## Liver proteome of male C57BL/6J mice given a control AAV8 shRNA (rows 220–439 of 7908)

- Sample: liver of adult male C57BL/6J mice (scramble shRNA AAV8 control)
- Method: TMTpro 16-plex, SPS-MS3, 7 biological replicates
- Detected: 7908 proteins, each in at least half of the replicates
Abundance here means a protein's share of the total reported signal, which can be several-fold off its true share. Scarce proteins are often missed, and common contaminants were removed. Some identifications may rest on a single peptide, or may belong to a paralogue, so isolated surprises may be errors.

Rank,Gene,Protein name,Amount (%)
220,Gldc,"Glycine dehydrogenase (decarboxylating), mitochondrial",0.07
221,Hnrnpu,Heterogeneous nuclear ribonucleoprotein U,0.069
222,Akr1a1,Aldo-keto reductase family 1 member A1,0.069
223,Eif3c,Eukaryotic translation initiation factor 3 subunit C,0.069
224,Acacb,Acetyl-CoA carboxylase 2,0.069
225,Cct2,T-complex protein 1 subunit beta,0.068
226,Dpyd,Dihydropyrimidine dehydrogenase [NADP(+)],0.068
227,Iars1,"Isoleucine--tRNA ligase, cytoplasmic",0.068
228,Csad,Cysteine sulfinic acid decarboxylase,0.068
229,Amdhd1,Probable imidazolonepropionase,0.068
230,C4b,Complement C4-B,0.067
231,Uqcrc2,"Cytochrome b-c1 complex subunit 2, mitochondrial",0.067
232,Tubb4b,Tubulin beta-4B chain,0.067
233,Iqgap1,Ras GTPase-activating-like protein IQGAP1,0.067
234,Cyb5r3,NADH-cytochrome b5 reductase 3,0.067
235,Gpx1,Glutathione peroxidase 1,0.067
236,Hspa4,Heat shock 70 kDa protein 4,0.066
237,Abcb11,Bile salt export pump,0.066
238,Rps10,Small ribosomal subunit protein eS10,0.066
239,Mia2,Melanoma inhibitory activity protein 2,0.066
240,Rdx,Radixin,0.066
241,Apoa1,Apolipoprotein A-I,0.066
242,H4c1,Histone H4,0.066
243,Ddt,D-dopachrome decarboxylase,0.066
244,Shmt2,"Serine hydroxymethyltransferase, mitochondrial",0.066
245,Rps3a,Small ribosomal subunit protein eS1,0.066
246,Eif5b,Eukaryotic translation initiation factor 5B,0.066
247,Pdcd6ip,Programmed cell death 6-interacting protein,0.066
248,Tomm70,Mitochondrial import receptor subunit TOM70,0.065
249,Slc25a5,ADP/ATP translocase 2,0.065
250,Keg1,Glycine N-acyltransferase-like protein Keg1,0.065
251,Acadm,"Medium-chain specific acyl-CoA dehydrogenase, mitochondrial",0.065
252,Hgd,"Homogentisate 1,2-dioxygenase",0.065
253,Rps4x,Small ribosomal subunit protein eS4,0.065
254,Ivd,"Isovaleryl-CoA dehydrogenase, mitochondrial",0.065
255,Suclg2,"Succinate--CoA ligase [GDP-forming] subunit beta, mitochondrial",0.065
256,Stip1,Stress-induced-phosphoprotein 1,0.065
257,Decr1,"2,4-dienoyl-CoA reductase [(3E)-enoyl-CoA-producing], mitochondrial",0.064
258,Qdpr,Dihydropteridine reductase,0.064
259,Pcca,"Propionyl-CoA carboxylase alpha chain, mitochondrial",0.064
260,Col6a3,"Collagen, type VI, alpha 3",0.064
261,Csde1,Cold shock domain-containing protein E1,0.064
262,Copb1,Coatomer subunit beta,0.064
263,Slc25a4,ADP/ATP translocase 1,0.064
264,Rgn,Regucalcin,0.064
265,Acadl,"Long-chain specific acyl-CoA dehydrogenase, mitochondrial",0.063
266,Pgam1,Phosphoglycerate mutase 1,0.063
267,Gspt1,Eukaryotic peptide chain release factor GTP-binding subunit ERF3A,0.063
268,Aifm1,"Apoptosis-inducing factor 1, mitochondrial",0.063
269,Atp5pb,"ATP synthase peripheral stalk subunit b, mitochondrial",0.063
270,Kmo,Kynurenine 3-monooxygenase,0.063
271,Ces1,Liver carboxylesterase 1,0.063
272,Psmd2,26S proteasome non-ATPase regulatory subunit 2,0.063
273,Adh5,Alcohol dehydrogenase class-3,0.063
274,Egfr,Epidermal growth factor receptor,0.062
275,Tpi1,Triosephosphate isomerase,0.062
276,Etfdh,"Electron transfer flavoprotein-ubiquinone oxidoreductase, mitochondrial",0.062
277,Cyp2d26,Cytochrome P450 2D26,0.062
278,Myo1b,Unconventional myosin-Ib,0.062
279,Idh3a,"Isocitrate dehydrogenase [NAD] subunit alpha, mitochondrial",0.062
280,Cluh,Clustered mitochondria protein homolog,0.062
281,Tars1,"Threonine--tRNA ligase 1, cytoplasmic",0.062
282,Shmt1,"Serine hydroxymethyltransferase, cytosolic",0.061
283,Ces2a,Pyrethroid hydrolase Ces2a,0.061
284,Prdx5,"Peroxiredoxin-5, mitochondrial",0.061
285,Nit2,Omega-amidase NIT2,0.061
286,Xdh,Xanthine dehydrogenase/oxidase,0.061
287,Serpina1b,Alpha-1-antitrypsin 1-2,0.061
288,Rdh16,Retinol dehydrogenase 16,0.061
289,Sec31a,Protein transport protein Sec31A,0.061
290,Cth,Cystathionine gamma-lyase,0.061
291,Glyat,Glycine N-acyltransferase,0.061
292,Ywhae,14-3-3 protein epsilon,0.061
293,Cyp2c29,Cytochrome P450 2C29,0.061
294,Pklr,Pyruvate kinase,0.061
295,Rpl4,Large ribosomal subunit protein uL4,0.06
296,Sec14l2,SEC14-like protein 2,0.06
297,Acsm1,"Acyl-coenzyme A synthetase ACSM1, mitochondrial",0.06
298,Usp9x,Ubiquitin carboxyl-terminal hydrolase 9X,0.06
299,Acad11,Acyl-CoA dehydrogenase family member 11,0.06
300,Cyp2e1,Cytochrome P450 2E1,0.059
301,Rpl3,Large ribosomal subunit protein uL3,0.059
302,Aldh1b1,"Aldehyde dehydrogenase X, mitochondrial",0.059
303,Abat,"4-aminobutyrate aminotransferase, mitochondrial",0.059
304,Ctnna1,Catenin alpha-1,0.059
305,Rpl7a,Large ribosomal subunit protein eL8,0.059
306,Hsd11b1,11-beta-hydroxysteroid dehydrogenase 1,0.058
307,Ugp2,UTP--glucose-1-phosphate uridylyltransferase,0.058
308,Yars,Tyrosine--tRNA ligase,0.058
309,Ca2,Carbonic anhydrase 2,0.058
310,Letm1,Mitochondrial proton/calcium exchanger protein,0.058
311,Psmd1,26S proteasome non-ATPase regulatory subunit 1,0.058
312,Rack1,Small ribosomal subunit protein RACK1,0.058
313,Cyp3a13,Cytochrome P450 3A13,0.058
314,Ugt2b1,UDP-glucuronosyltransferase,0.058
315,Kif13b,Kinesin family member 13B,0.057
316,Eci1,"Enoyl-CoA delta isomerase 1, mitochondrial",0.057
317,Tmt1b,Thiol S-methyltransferase TMT1B,0.057
318,Atp11c,Phospholipid-transporting ATPase 11C,0.057
319,Ide,Insulin-degrading enzyme,0.057
320,Pls3,Plastin-3,0.057
321,Gys2,"Glycogen [starch] synthase, liver",0.056
322,Kars1,Lysine--tRNA ligase,0.056
323,Rpl23a,Large ribosomal subunit protein uL23,0.056
324,Rpl8,Large ribosomal subunit protein uL2,0.056
325,Tgm2,Protein-glutamine gamma-glutamyltransferase 2,0.056
326,Pah,Phenylalanine-4-hydroxylase,0.056
327,Tln2,Talin-2,0.056
328,Cct3,T-complex protein 1 subunit gamma,0.056
329,Rpl5,Large ribosomal subunit protein uL18,0.056
330,Myo6,Unconventional myosin-VI,0.056
331,Lmna,Prelamin-A/C,0.056
332,Aldoa,Fructose-bisphosphate aldolase A,0.056
333,Ugt2b38,"UDP glucuronosyltransferase 2 family, polypeptide B38",0.055
334,Gdi2,Rab GDP dissociation inhibitor beta,0.055
335,Q91V76,Ester hydrolase C11orf54 homolog,0.055
336,Npepps,Puromycin-sensitive aminopeptidase,0.055
337,Abcc2,ATP-binding cassette sub-family C member 2,0.055
338,Rtcb,RNA-splicing ligase RtcB homolog,0.055
339,Gpd2,"Glycerol-3-phosphate dehydrogenase, mitochondrial",0.055
340,Hsph1,Heat shock protein 105 kDa,0.054
341,Taldo1,Transaldolase,0.054
342,Ces2e,Pyrethroid hydrolase Ces2e,0.054
343,Rars1,"Arginine--tRNA ligase, cytoplasmic",0.054
344,Agxt2,"Alanine--glyoxylate aminotransferase 2, mitochondrial",0.054
345,Glod4,Glyoxalase domain-containing protein 4,0.054
346,Rps2,Small ribosomal subunit protein uS5,0.054
347,Cpt1a,"Carnitine O-palmitoyltransferase 1, liver isoform",0.054
348,Opa1,"Dynamin-like GTPase OPA1, mitochondrial",0.054
349,Gphn,Molybdopterin molybdenumtransferase,0.054
350,Tufm,"Elongation factor Tu, mitochondrial",0.054
351,Huwe1,E3 ubiquitin-protein ligase HUWE1,0.053
352,Rps3,Small ribosomal subunit protein uS3,0.053
353,Acaa1a,"3-ketoacyl-CoA thiolase A, peroxisomal",0.053
354,Pipox,Peroxisomal sarcosine oxidase,0.053
355,Eef1b,Elongation factor 1-beta,0.053
356,Khk,Ketohexokinase,0.053
357,Akr1c14,3-alpha-hydroxysteroid dehydrogenase type 1,0.053
358,Rpl10a,Ribosomal protein,0.053
359,Aldh3a2,Aldehyde dehydrogenase family 3 member A2,0.053
360,Lars1,"Leucine--tRNA ligase, cytoplasmic",0.053
361,Hsd17b13,17-beta-hydroxysteroid dehydrogenase 13,0.053
362,Hibch,"3-hydroxyisobutyryl-CoA hydrolase, mitochondrial",0.053
363,Erap1,Endoplasmic reticulum aminopeptidase 1,0.053
364,Gne,Bifunctional UDP-N-acetylglucosamine 2-epimerase/N-acetylmannosamine kinase,0.053
365,Oplah,5-oxoprolinase,0.053
366,Aldh5a1,"Succinate-semialdehyde dehydrogenase, mitochondrial",0.053
367,Myo18a,Unconventional myosin-XVIIIa,0.053
368,Cyp2c23,Cytochrome P450 2C44,0.053
369,Pdha1,"Pyruvate dehydrogenase E1 component subunit alpha, somatic form, mitochondrial",0.052
370,Psme1,Proteasome activator complex subunit 1,0.052
371,Mrc1,Macrophage mannose receptor 1,0.052
372,Lima1,LIM domain and actin-binding protein 1,0.052
373,Ap1b1,AP-1 complex subunit beta-1,0.052
374,Pdzk1,Na(+)/H(+) exchange regulatory cofactor NHE-RF3,0.052
375,Mvp,Major vault protein,0.052
376,Hmgcs1,"Hydroxymethylglutaryl-CoA synthase, cytoplasmic",0.052
377,Got1,"Aspartate aminotransferase, cytoplasmic",0.052
378,Txn,Thioredoxin,0.052
379,Rps27a,Ubiquitin-ribosomal protein eS31 fusion protein,0.052
380,Fgg,Fibrinogen gamma chain,0.052
381,Mat1a,S-adenosylmethionine synthase isoform type-1,0.052
382,Acsf2,"Medium-chain acyl-CoA ligase ACSF2, mitochondrial",0.052
383,Cdc42bpb,Serine/threonine-protein kinase MRCK beta,0.051
384,Arcn1,Coatomer subunit delta,0.051
385,Inmt,Indolethylamine N-methyltransferase,0.051
386,Arf3,ADP-ribosylation factor 3,0.051
387,Hsd17b2,Estradiol 17-beta-dehydrogenase 2,0.051
388,Ap2a2,AP-2 complex subunit alpha-2,0.051
389,Eif5a,Eukaryotic translation initiation factor 5A-1,0.051
390,Gm4952,Glycine N-acyltransferase-like protein,0.051
391,Afdn,Afadin,0.051
392,Psmd11,26S proteasome non-ATPase regulatory subunit 11,0.051
393,Cct5,T-complex protein 1 subunit epsilon,0.051
394,Rpl32,Large ribosomal subunit protein eL32,0.05
395,Pa2g4,Proliferation-associated protein 2G4,0.05
396,Nomo1,BOS complex subunit NOMO1,0.05
397,Dpp4,Dipeptidyl peptidase 4,0.05
398,Anxa5,Annexin A5,0.05
399,Tuba1c,Tubulin alpha-1C chain,0.05
400,Hspe1,"10 kDa heat shock protein, mitochondrial",0.05
401,Hsd17b10,17beta-hydroxysteroid dehydrogenase type 10/short chain L-3-hydroxyacyl-CoA dehydrogenase,0.05
402,Nsf,Vesicle-fusing ATPase,0.05
403,Eif3b,Eukaryotic translation initiation factor 3 subunit B,0.05
404,Lman1,Protein ERGIC-53,0.05
405,Park7,Parkinson disease protein 7 homolog,0.05
406,Ugt2a3,UDP-glucuronosyltransferase 2A3,0.05
407,Cct7,T-complex protein 1 subunit eta,0.05
408,Vim,Vimentin,0.049
409,Chdh,"Choline dehydrogenase, mitochondrial",0.049
410,Sf3b2,Splicing factor 3B subunit 2,0.049
411,Diaph1,Protein diaphanous homolog 1,0.049
412,Sptb,"Spectrin beta chain, erythrocytic",0.049
413,Ddx3x,ATP-dependent RNA helicase DDX3X,0.049
414,Fmo1,Flavin-containing monooxygenase 1,0.049
415,Hnrnpk,Heterogeneous nuclear ribonucleoprotein K,0.049
416,Plg,Plasminogen,0.049
417,Map4,Microtubule-associated protein 4,0.049
418,Cyp8b1,7-alpha-hydroxycholest-4-en-3-one 12-alpha-hydroxylase,0.049
419,Top2b,DNA topoisomerase 2-beta,0.048
420,Gk,Glycerol kinase,0.048
421,Cisd1,CDGSH iron-sulfur domain-containing protein 1,0.048
422,Prdx2,Peroxiredoxin-2,0.048
423,Copg1,Coatomer subunit gamma-1,0.048
424,Dhrs1,Dehydrogenase/reductase SDR family member 1,0.048
425,Ndrg2,Protein NDRG2,0.048
426,Hacl1,2-hydroxyacyl-CoA lyase 1,0.048
427,Tst,Thiosulfate sulfurtransferase,0.048
428,Tpr,Nucleoprotein TPR,0.048
429,Gstk1,Glutathione S-transferase kappa 1,0.048
430,Dlst,"Dihydrolipoyllysine-residue succinyltransferase component of 2-oxoglutarate dehydrogenase complex, mitochondrial",0.048
431,Upf1,Regulator of nonsense transcripts 1,0.048
432,Ces2c,Acylcarnitine hydrolase,0.048
433,Copb2,Coatomer subunit beta',0.048
434,Ddx1,ATP-dependent RNA helicase DDX1,0.047
435,Hnrnpm,Heterogeneous nuclear ribonucleoprotein M,0.047
436,Uso1,General vesicular transport factor p115,0.047
437,Dhrs4,Dehydrogenase/reductase SDR family member 4,0.047
438,Ahcyl2,Putative adenosylhomocysteinase 3,0.047
439,Slc25a3,Solute carrier family 25 member 3,0.047